Homo sapiens Protein delta homolog 1 (DLK1)

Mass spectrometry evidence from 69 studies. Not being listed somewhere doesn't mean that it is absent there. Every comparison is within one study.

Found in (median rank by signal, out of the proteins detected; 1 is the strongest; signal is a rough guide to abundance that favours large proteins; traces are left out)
• amniotic fluid | #45 of 1700 (2 studies, 26 to 64)
• urine | #110 of 1300 (10 studies, middle half 94 to 190)
• lentoid bodies | #690 of 8700 (1 study)
• paraganglioma | #910 of 3500 (1 study)
• choroid plexus organoids | #1400 of 6300 (1 study)
• SK-N-BE(2)-C cells | #1500 of 4700 (1 study)
• BE(2)-C cells | #1700 of 5400 (2 studies)
• iPSC-derived midbrain dopaminergic neurons | #2100 of 6800 (2 studies, 460 to 3800)
• NBL-S cells | #1700 of 3900 (1 study)
• SK-N-BE(2) cells | #2200 of 6600 (2 studies, 650 to 3800)
• BT12 cells | #1400 of 2400 (1 study)
• adrenal gland | #2400 of 6300 (3 studies, 1400 to 4300)
• melanoma | #3100 of 7300 (1 study)
• SH-SY5Y cells | #3100 of 7100 (10 studies, middle half 2600 to 3400)
• cerebral organoids | #3100 of 6500 (2 studies, 2800 to 3500)
• pancreatic duct-like organoids | #2700 of 4200 (1 study)
• stem cell-derived islets | #2900 of 4700 (1 study)
• K562 cells | #3700 of 7100 (6 studies, 2700 to 5600)
• pluripotent stem cell-derived neurons | #2800 of 4100 (1 study)
• midbrain organoids | #3700 of 6300 (1 study)
• SET-2 cells | #3700 of 5900 (1 study)
• iPSC-derived midbrain progenitor cells | #4100 of 6700 (1 study)
• iPSC-derived dopaminergic neurons | #4800 of 8800 (1 study)
• Huh7 cells | #5200 of 9500 (2 studies, 5000 to 5300)
• HepG2 cells | #5100 of 8200 (7 studies, 3000 to 5700)
• embryoid bodies | #6100 of 9000 (1 study)

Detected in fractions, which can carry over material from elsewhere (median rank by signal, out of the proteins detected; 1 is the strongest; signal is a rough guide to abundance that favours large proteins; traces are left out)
• NB-19 cells, culture medium | #52 of 750 (1 study)
• Kelly cells, culture medium | #69 of 690 (1 study)
• SH-SY5Y cells, plasma membrane | #180 of 4600 (1 study)
• Kelly cells, plasma membrane | #200 of 3400 (1 study)
• neuroblastoma tumoroids, culture medium | #130 of 1200 (1 study)
• amniotic fluid, depleted of abundant proteins (Homo sapiens with Human cytomegalovirus) | #130 of 960 (1 study)
• NBL-S cells, plasma membrane | #380 of 4800 (1 study)
• SK-N-BE(2)-C cells, plasma membrane | #410 of 4900 (1 study)
• neuroblastoma xenograft, plasma membrane | #410 of 4300 (1 study)
• SH-SY5Y cells, cell surface | #390 of 2300 (1 study)

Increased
• adrenocortical tumour vs normal adrenal tissue — adrenal gland tissue from children — 6.1-fold (n=32)
• KIF3A knockdown vs control siRNA — human BT-12 atypical teratoid/rhabdoid tumor cells — 1.6-fold (n=4)
• embryoid body differentiation vs undifferentiated stem cells — embryoid bodies differentiated from human H9 embryonic stem cells vs human H9 embryonic stem cells — 2.7-fold (n=3)
• 10 mM FAC vs untreated — human Huh7 hepatoma cells — 2.2-fold (n=4)
• 10 mM FAC with copper vs untreated — human Huh7 hepatoma cells — 1.8-fold (n=4)
• day 11 of differentiation vs day 0 iPSCs — human Ff-I01 iPSCs differentiated into hepatocyte-like cells in 2D culture — 2.7-fold (n=3)
• day 13 of differentiation vs day 0 iPSCs — human Ff-I01 iPSCs differentiated into hepatocyte-like cells in 2D culture — 22-fold (n=3)
• day 17 of differentiation vs day 0 iPSCs — human Ff-I01 iPSCs differentiated into hepatocyte-like cells in 2D culture — 12-fold (n=2)
• day 21 of differentiation vs day 0 iPSCs — human Ff-I01 iPSCs differentiated into hepatocyte-like cells in 2D culture — 4.7-fold (n=3)
• MYLIP knockdown vs non-targeting control — lysosomes isolated by Lyso-IP from human K562 CRISPRi cells (total lysosomal extract) — 1.5-fold (n=3)
• ATP6V1E1 knockdown vs non-targeting control — lysosomes isolated by Lyso-IP from human K562 CRISPRi cells (total lysosomal extract) — 3.5-fold (n=3)
• imatinib-resistant ImR vs parental K562, both drug-free — human K562 chronic myeloid leukemia cells and their imatinib-resistant derivative ImR — 1.5-fold (n=4)
• retinoic acid then retinoic acid plus TPA in 10% FBS for 6 days vs undifferentiated — human SH-SY5Y neuroblastoma cells — 2.1-fold (n=3)

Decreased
• TM9SF2 knockdown vs non-targeting shRNA control — human H460 lung cancer cells — 2-fold (n=3)
• diclofenac plus interleukin-6 vs interleukin-6 alone — human HepG2 hepatoma cells — 1.8-fold (n=3)
• diclofenac vs DMSO vehicle — human HepG2 hepatoma cells — 1.7-fold (n=3)
• retinoic acid (7 days) vs vehicle — human SH-SY5Y neuroblastoma cells — quantified only in vehicle 7 d (n=3)
• differentiated vs undifferentiated, wild type — human SH-SY5Y neuroblastoma cells — 5.1-fold (n=3)
• CKD stage 5 vs healthy controls — urine of adult people — 8.1-fold (n=6)
• CKD stage 5 vs CKD stage 1 — urine of adult people — 5.1-fold (n=9)